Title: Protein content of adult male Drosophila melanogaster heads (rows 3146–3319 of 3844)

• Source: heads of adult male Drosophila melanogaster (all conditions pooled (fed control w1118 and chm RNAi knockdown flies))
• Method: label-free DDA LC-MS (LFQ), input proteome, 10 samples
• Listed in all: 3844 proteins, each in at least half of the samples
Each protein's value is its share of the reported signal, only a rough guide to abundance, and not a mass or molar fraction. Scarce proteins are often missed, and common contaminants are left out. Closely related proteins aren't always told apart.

3146. Vps8, Vacuolar protein sorting-associated protein 8 homolog [Q9VRX2]  9.2 ppm
3147. c-SP8, CLIP domain-containing serine protease [Q9VB66]  9.1 ppm
3148. Ifrd1, Interferon-related developmental regulator 1 [Q9VQI5]  9.1 ppm
3149. Ptp99A, Tyrosine-protein phosphatase 99A [P35832]  9.1 ppm
3150. RPA3, GEO08380p1 [Q9VYW3]  9.1 ppm, detected in 8 of 10
3151. AsnRS-m, Asparaginyl-tRNA synthetase, mitochondrial [Q7JZR5]  9.1 ppm
3152. eIF2A, Eukaryotic translation initiation factor 2A [Q9VNX8]  9.1 ppm
3153. Dmel\CG13606, Uncharacterized protein, isoform C [A0A0B4KGW5]  9.1 ppm, detected in 6 of 10
3154. Wnk, Serine/threonine-protein kinase Wnk [M9PGC5]  9.1 ppm
3155. Sarm, NAD(+) hydrolase sarm1 [Q6IDD9]  9.1 ppm
3156. Dmel\CG8245, FI18173p1 [A1Z6G9]  9.1 ppm
3157. Dmel\CG3091, RH61816p [Q9W503]  9.1 ppm, detected in 9 of 10
3158. mRpL48, Mitochondrial ribosomal protein L48, isoform A [Q9VQ35]  9 ppm, detected in 7 of 10
3159. Nubpl, Iron-sulfur cluster transfer protein Nubpl [Q9V9M8]  9 ppm
3160. Dmel\CG2663, Uncharacterized protein, isoform A [Q8I099]  9 ppm
3161. mod(mdg4), Modifier of mdg4 [Q86B87]  9 ppm
3162. CHKov2, CHK domain ov2 [Q9VBS0]  9 ppm
3163. St1, GH11818p [Q9W1L8]  9 ppm, detected in 8 of 10
3164. psq, Pipsqueak, isoform J [A4UZC9]  9 ppm, detected in 9 of 10
3165. Dmel\CG6766, Endoplasmic reticulum lectin 1 [Q9VKC7]  9 ppm, detected in 9 of 10
3166. Dmel\CG8531, LD27406p [Q7K0W1]  9 ppm
3167. Orct, Organic cation transporter protein [Q9VCA2]  9 ppm, detected in 9 of 10
3168. Gbs-76A, Glycogen-binding subunit 76A [Q9VVY3]  9 ppm, detected in 9 of 10
3169. Snx21, Uncharacterized protein, isoform B [M9PBU4]  8.9 ppm
3170. Dmel\CG3505, CLIP domain-containing serine protease [Q8SX54]  8.9 ppm, detected in 9 of 10
3171. RhoGAP1A, Rho GTPase activating protein at 1A, isoform D [X2J9V9]  8.9 ppm
3172. Elp4, Elongator complex protein 4 [Q9VMQ7]  8.9 ppm
3173. Dmel\CG11158, RH22417p [Q9I7S2]  8.9 ppm, detected in 6 of 10
3174. Dmel\CG12071, Uncharacterized protein, isoform F [A0A126GV33]  8.9 ppm
3175. Dmel\CG15814, Uncharacterized protein, isoform D [Q8IQZ5]  8.9 ppm
3176. Polr2G, DNA-directed RNA polymerase II subunit RPB7 [Q9VFB5]  8.9 ppm
3177. Dmel\CG7900, Amidase domain-containing protein [Q9VHV9]  8.9 ppm, detected in 9 of 10
3178. spg, Sponge, isoform D [B7Z0R2]  8.9 ppm
3179. CG31145, Extracellular serine/threonine protein CG31145 [A4VCL2]  8.9 ppm
3180. Dmel\CG14142, Ubiquitin carboxyl-terminal hydrolase MINDY [Q9VTG6]  8.9 ppm, detected in 8 of 10
3181. Sf3b6, Splicing factor 3B subunit 6 [Q9VRV7]  8.9 ppm, detected in 9 of 10
3182. rgn, BcDNA.GH11973 [Q9Y102]  8.9 ppm
3183. GstD2, Glutathione S-transferase D2 [Q9VG98]  8.9 ppm
3184. Q9VP46, TBC1 domain family member 8/9, isoform B [M9PIF1]  8.9 ppm
3185. Dmel\CG6726, N-acyl-aliphatic-L-amino acid amidohydrolase [Q9VCR2]  8.8 ppm
3186. Prosap, Prosap, isoform E [A0A0B4LF25]  8.8 ppm
3187. yuri, Yuri gagarin, isoform D [Q8IP47]  8.8 ppm, detected in 8 of 10
3188. Ent2, Equilibrative nucleoside transporter 2, isoform A [Q9VMB6]  8.8 ppm
3189. Trh [Q9W0K2]  8.8 ppm
3190. Clamp, Transcription factor Clamp [Q9V9N4]  8.8 ppm
3191. Adck5, Uncharacterized protein, isoform A [Q9VTG5]  8.8 ppm
3192. Lipt1, LD05679p [Q8SX78]  8.8 ppm
3193. Su(dx), E3 ubiquitin-protein ligase Su(dx) [Q9Y0H4]  8.7 ppm
3194. Nup75, Nuclear pore complex protein Nup75 [A1YK02]  8.7 ppm
3195. wat, Fatty acyl-CoA reductase wat [Q8MS59]  8.7 ppm
3196. Dmel\CG9175, FI09914p [Q9VMH4]  8.7 ppm
3197. Mp, Multiplexin, isoform L [E1JIE2]  8.7 ppm
3198. Nup160, Nuclear pore complex protein Nup160 homolog [Q9VKJ3]  8.7 ppm
3199. promL, Prominin-like protein [P82295]  8.7 ppm
3200. Atet, ABC transporter expressed in trachea, isoform A [Q9VQY4]  8.7 ppm
3201. Dmel\CG6454, Uncharacterized protein, isoform D [Q9VC89]  8.7 ppm
3202. Elp2, Elongator complex protein 2 [Q7K4B3]  8.7 ppm
3203. BcDNA.LD23634, BcDNA.LD23634 [Q9V3Y5]  8.7 ppm, detected in 8 of 10
3204. Dmel\CG11964, LD41978p [Q9VHJ7]  8.6 ppm
3205. Prp31, U4/U6 small nuclear ribonucleoprotein Prp31 [Q9VUM1]  8.6 ppm
3206. Dmel\CG7737, LD46713p [Q7K4C2]  8.6 ppm
3207. stac, Protein unc-13 homolog 4B [Q9VBY8]  8.6 ppm
3208. Naam, nicotinamidase [Q9VDU7]  8.6 ppm
3209. Upf1, Regulator of nonsense transcripts 1 homolog [Q9VYS3]  8.6 ppm, detected in 9 of 10
3210. Nmdar2, NMDA receptor 2, isoform F [Q6IWN7]  8.6 ppm, detected in 9 of 10
3211. betaTub60D, Tubulin beta-3 chain [P08841]  8.6 ppm, detected in 8 of 10
3212. EG:BACR42I17.2, EG:BACR42I17.2 protein [Q9V3I0]  8.6 ppm
3213. CG18479, protein-tyrosine-phosphatase [Q0KI81]  8.6 ppm
3214. Spn77Bb, Serpin 77Bb [Q9VWB4]  8.6 ppm, detected in 9 of 10
3215. mRpL50, Large ribosomal subunit protein mL50 [Q9V3E3]  8.6 ppm
3216. rdo, GH07373p [Q9VJA9]  8.5 ppm
3217. mbc, Myoblast city [Q9VCH4]  8.5 ppm
3218. l(3)mbn, Protein lethal(3)malignant blood neoplasm 1 [P52302]  8.5 ppm
3219. aux, Auxilin, isoform C [A0A0B4KG14]  8.5 ppm
3220. SMAP, FI20236p1 [A1Z7K6]  8.5 ppm, detected in 8 of 10
3221. mRpS26, Small ribosomal subunit protein mS26 [Q9VVN2]  8.4 ppm
3222. CG32809, Coiled-coil domain-containing protein CG32809 [Q7KW14]  8.4 ppm
3223. tun, Protein N-terminal glutamine amidohydrolase [Q7K2Y9]  8.4 ppm, detected in 7 of 10
3224. Art1, Arginine methyltransferase 1 [Q9VGW7]  8.4 ppm
3225. Tango4, Pleiotropic regulator 1 [Q9VYQ9]  8.4 ppm
3226. SLC22A, RE69557p [Q9VNX2]  8.4 ppm
3227. Nep3, Neprilysin-3 [Q9W5Y0]  8.4 ppm
3228. Dmel\CG33995, GEO13330p1 [Q2MGK7]  8.3 ppm
3229. Rep, Rab proteins geranylgeranyltransferase component A [Q9V8W3]  8.3 ppm, detected in 7 of 10
3230. Wdr62, WD repeat domain 62, isoform H [M9PBP2]  8.3 ppm
3231. b6, B6 [Q9V3N9]  8.3 ppm, detected in 9 of 10
3232. Dmel\CG9684, Veneno [Q9VHR5]  8.3 ppm
3233. mrva, Lysosomal dipeptide transporter MFSD1 [Q9VS47]  8.3 ppm
3234. HBS1, Protein HBS1 [Q9W074]  8.3 ppm
3235. PIG-S, Phosphatidylinositol glycan anchor biosynthesis class S [Q9VC10]  8.3 ppm
3236. Dme_CG7627, FI20146p1 [Q9VLN6]  8.3 ppm
3237. loaf, Lost and found, isoform C [Q5BIG2]  8.3 ppm
3238. Dmel\CG11523, GEO05133p1 [Q9VNV2]  8.3 ppm
3239. Pgant2, Polypeptide N-acetylgalactosaminyltransferase 2 [Q6WV19]  8.3 ppm
3240. bma, Black match, isoform D [A8JMD5]  8.2 ppm, detected in 8 of 10
3241. mRpS35, LD06441p [Q9VZX6]  8.2 ppm
3242. GstT3, Glutathione S transferase T3, isoform A [Q9VRA4]  8.2 ppm
3243. Dmel\CG14411, FI17948p1 [Q9VY15]  8.2 ppm
3244. Fcp1, RNA polymerase II subunit A C-terminal domain phosphatase [Q9W147]  8.2 ppm, detected in 9 of 10
3245. tfc, RE15268p [Q9W0I2]  8.2 ppm, detected in 5 of 10
3246. Ubr1, E3 ubiquitin-protein ligase UBR1 [Q9VX91]  8.2 ppm
3247. Exo70, Exocyst complex component 7 [Q9VSJ8]  8.2 ppm
3248. Ccz1, Vacuolar fusion protein CCZ1 homolog [Q9VZL5]  8.2 ppm
3249. Patr-1, Protein associated with topo II related - 1, isoform A [Q9VEN9]  8.2 ppm, detected in 6 of 10
3250. Dmel\CG4594, Enoyl-CoA delta isomerase 1, mitochondrial [Q9VL67]  8.2 ppm, detected in 8 of 10
3251. Pi4KIIalpha, Phosphatidylinositol 4-kinase type 2 [Q9VND3]  8.2 ppm
3252. Dmel\CG34133, WD repeat-containing protein 44 [Q0KHZ4]  8.1 ppm
3253. tty, Protein tweety [Q9U6L4]  8.1 ppm
3254. Hexo1, Beta-hexosaminidase [Q8IRB6]  8.1 ppm
3255. Vav, Protein vav [Q9NHV9]  8.1 ppm
3256. AdipoR, Adiponectin receptor protein [Q9VCY8]  8.1 ppm, detected in 7 of 10
3257. mRpS11, Mitochondrial ribosomal protein S11 [Q9VEN6]  8.1 ppm
3258. Frq2, Frequenin-2 [Q9VWX8]  8.1 ppm
3259. Myo10A, Myosin 10A, isoform D [Q0KHU0]  8.1 ppm, detected in 9 of 10
3260. Dmel\CG16965, MIP16835p1 [Q9VKD9]  8.1 ppm
3261. Surf1, SURF1-like protein [Q9U4F3]  8.1 ppm, detected in 9 of 10
3262. Dmel\CG3356, Ubiquitin-protein ligase E3C [Q9W196]  8.1 ppm
3263. Dmel\CG18598, FI01460p [Q9VEA7]  8.1 ppm
3264. Bx42, Puff-specific protein Bx42 [P39736]  8.1 ppm
3265. EG:171D11.2, LD18126p [Q8SWW9]  8.1 ppm
3266. Pak3, Non-specific serine/threonine protein kinase [Q9VEV1]  8.1 ppm
3267. Dmel\CG15602, IP09819p [Q4QQ70]  8 ppm
3268. Sfp87B, GEO13347p1 [B4ZJA7]  8 ppm, detected in 6 of 10
3269. cg4266, Insulator su(Hw) mRNA adaptor, isoform B [A8DYK5]  8 ppm
3270. Sec5, Exocyst complex component 2 [Q9VQQ9]  8 ppm
3271. Dmel\CG14830, FI19525p1 [Q9VS39]  8 ppm
3272. trv, Trivet, isoform F [A0A0B4KH70]  8 ppm, detected in 9 of 10
3273. ea, Serine protease ea [P13582]  8 ppm
3274. Mia40, GEO12235p1 [Q9VAA6]  8 ppm, detected in 5 of 10
3275. BcDNA:LD06317, GEO05053p1 [Q9W0P4]  8 ppm
3276. Tcs5, non-specific serine/threonine protein kinase [Q9VRJ6]  8 ppm, detected in 9 of 10
3277. rho-4, Rhomboid-4 [Q9VYW6]  8 ppm
3278. BcDNA:RH70879, GEO08457p1 [Q8MLP9]  8 ppm
3279. Sema1a, Semaphorin-1A [Q24322]  7.9 ppm
3280. wmd, Serine-threonine kinase receptor-associated protein [Q9W1N4]  7.9 ppm, detected in 7 of 10
3281. S6kII, Non-specific serine/threonine protein kinase [Q9VR61]  7.9 ppm
3282. mbt, Serine/threonine-protein kinase PAK mbt [Q9VXE5]  7.9 ppm
3283. CG17159, RE57644p [Q8SYH8]  7.9 ppm, detected in 7 of 10
3284. Dmel\CG9628, GEO05070p1 [Q7KUK8]  7.9 ppm
3285. Fam114A, FI01459p [Q9VF39]  7.9 ppm
3286. Nmdar1, Glutamate [NMDA] receptor subunit 1 [Q24418]  7.9 ppm
3287. stw, FI18602p1 [A1Z6F6]  7.9 ppm
3288. Dmel\CG33493, GEO02656p1 [Q7KUE6]  7.9 ppm, detected in 9 of 10
3289. hppy, Non-specific serine/threonine protein kinase [A0A0B4LFQ3]  7.9 ppm, detected in 9 of 10
3290. Dmel\CG15111, Uncharacterized protein, isoform A [A1ZBH2]  7.9 ppm
3291. Hdc, Histidine decarboxylase [Q05733]  7.9 ppm, detected in 9 of 10
3292. SLO2, Slowpoke 2, isoform G [A0A0C4DHC4]  7.9 ppm
3293. mRpL16, Large ribosomal subunit protein uL16m [Q9W547]  7.9 ppm
3294. Ugt317A1, RE07815p [Q9W228]  7.8 ppm
3295. cert, Ceramide transfer protein [Q9Y128]  7.8 ppm
3296. Dmel\CG7739, RE36966p [Q9VUQ7]  7.8 ppm
3297. Dmel\CG17698, calcium/calmodulin-dependent protein kinase [Q5LJP6]  7.8 ppm, detected in 8 of 10
3298. Acox57D-p, Acyl-coenzyme A oxidase [Q9W2G9]  7.8 ppm, detected in 7 of 10
3299. CROT, Carnitine O-octanoyltransferase, isoform A [Q9VB02]  7.8 ppm
3300. CG5566, Uncharacterized protein, isoform A [A8JPQ1]  7.8 ppm
3301. hoe2, Hoepel2 [Q9VR48]  7.8 ppm
3302. ref(2)P, Protein ref(2)P [P14199]  7.7 ppm
3303. anon-21Cb, Uncharacterized protein, isoform D [M9PAY6]  7.7 ppm, detected in 9 of 10
3304. Uqcc1, Ubiquinol-cytochrome c reductase complex assembly factor 1 [Q9VRZ7]  7.7 ppm, detected in 6 of 10
3305. Dmel\CG5608, Protein VAC14 homolog [Q9VG59]  7.7 ppm, detected in 9 of 10
3306. mlt, GH13040p [Q7K549]  7.7 ppm
3307. Syn1, Syntrophin-like 1, isoform E [Q9VNY4]  7.7 ppm, detected in 9 of 10
3308. Dmel\CG14544, tRNA (adenine(58)-N(1))-methyltransferase catalytic subunit TRMT61A [Q9VBH7]  7.7 ppm, detected in 8 of 10
3309. Idi, CG5919 protein [Q9VDC2]  7.7 ppm
3310. Gmap, Golgi microtubule-associated protein, isoform D [A0A4D6K5M0]  7.7 ppm, detected in 9 of 10
3311. HIPP1, HP1 and insulator partner protein 1, isoform D [M9PID3]  7.7 ppm
3312. Dmel\CG14434, CG14434-PA [Q9W3U9]  7.7 ppm
3313. Dmel\CG15456, Migration and invasion enhancer 1 [Q9VRA0]  7.7 ppm, detected in 7 of 10
3314. axed, AT21853p1 [A4V1K1]  7.7 ppm
3315. CG10214, Probable oligoribonuclease [Q9VCI0]  7.7 ppm
3316. mRpL24, Large ribosomal subunit protein uL24m [Q9VMY1]  7.6 ppm, detected in 5 of 10
3317. sas, Putative epidermal cell surface receptor [Q04164]  7.6 ppm
3318. galla-1, MIP18 family protein galla-1 [Q9V968]  7.6 ppm
3319. Tim22, Mitochondrial import inner membrane translocase subunit Tim22 [Q8IN78]  7.6 ppm